USA1, U1 SNP1-associating protein 1 in Saccharomyces cerevisiae [Q03714]

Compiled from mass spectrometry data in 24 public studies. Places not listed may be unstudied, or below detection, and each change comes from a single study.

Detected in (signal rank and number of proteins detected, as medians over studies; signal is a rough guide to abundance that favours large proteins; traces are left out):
cultured cells [no. 2100 of 3800 (18 studies, middle half 1700 to 2400)]
meiotic cells [no. 1800 of 2600 (1 study)]

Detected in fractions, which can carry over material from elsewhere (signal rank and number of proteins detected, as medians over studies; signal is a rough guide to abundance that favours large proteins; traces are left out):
cultured cells, ER membranes, Rtn1 immunoisolation [no. 180 of 1600 (1 study)]
cultured cells, ER membranes, Elo3 immunoisolation [no. 370 of 2100 (1 study)]
cultured cells, vacuolar membrane [no. 510 of 2600 (1 study)]
cultured cells, carbonate-washed membranes [no. 640 of 2900 (1 study)]

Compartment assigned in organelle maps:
endoplasmic reticulum [yeast cells]

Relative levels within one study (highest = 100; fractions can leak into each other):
fractions of cultured cells: ER membranes, Rtn1 immunoisolation 100, carbonate-washed membranes 18, crude membranes 8, whole 3
fractions of cultured cells: 6,000 g pellet 100, 3,000 g pellet 77, 1,000 g pellet 60, 12,000 g pellet 36, down to 24,000 g pellet 8

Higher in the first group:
tunicamycin (4 h) vs untreated — wild-type Saccharomyces cerevisiae cells grown in SCD medium — 4.1x (n=4)
rpn4 deletion vs wild type, both untreated — wild-type Saccharomyces cerevisiae cells grown in SCD medium — 1.7x (n=4)
tunicamycin (4 h) vs untreated, in rpn4 deletion cells — wild-type Saccharomyces cerevisiae cells grown in SCD medium — 2x (n=4)
8 mM DTT (2 h) vs untreated — whole-cell homogenate of Saccharomyces cerevisiae (strain SSY122) cells grown in SCD medium — 2.7x (n=3)
2 ug/ml tunicamycin (3 h) vs untreated — whole-cell homogenate of Saccharomyces cerevisiae (strain SSY122) cells grown in SCD medium — 2.3x (n=3)

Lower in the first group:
desiccated and rehydrated soluble fraction vs total lysate — clarified lysate of Saccharomyces cerevisiae BY4742 cells from log-phase culture — 2.4x (n=3)

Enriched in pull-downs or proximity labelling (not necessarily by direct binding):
ALFA-tagged Lcb1 pull-down vs untagged control pull-down — anti-ALFA pull-downs from Saccharomyces cerevisiae cells — 15x (n=3)
ALFA-tagged Lcb1 lacking transmembrane helix 1 pull-down vs untagged control pull-down — anti-ALFA pull-downs from Saccharomyces cerevisiae cells — 9.3x (n=3)

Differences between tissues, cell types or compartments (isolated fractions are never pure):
Elo3-isolated ER membranes vs whole cell lysate — Saccharomyces cerevisiae cells expressing Elo3 bait grown in SCD complete medium — 14x higher (n=3)
Rtn1-isolated ER membranes vs whole cell lysate — Saccharomyces cerevisiae cells expressing Rtn1 bait grown in SCD complete medium — 13x higher (n=3)

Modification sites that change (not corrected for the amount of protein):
S376 phosphorylation (Q03714): nitrogen starvation vs exponential growth, wild type — Saccharomyces cerevisiae wild-type cells grown in synthetic dextrose complete medium — 1.5x higher (n=6)
S379 phosphorylation (Q03714): PKA inhibitor vs untreated, in exponential growth — Saccharomyces cerevisiae cells grown in SD medium — 2.3x higher (n=3)
S379 phosphorylation (Q03714): 8 days of starvation vs exponential growth, both untreated — Saccharomyces cerevisiae cells grown in SD medium — 4.6x lower (n=3)
S379 phosphorylation (Q03714): nitrogen starvation vs exponential growth, wild type — Saccharomyces cerevisiae wild-type cells grown in synthetic dextrose complete medium — 1.5x higher (n=6)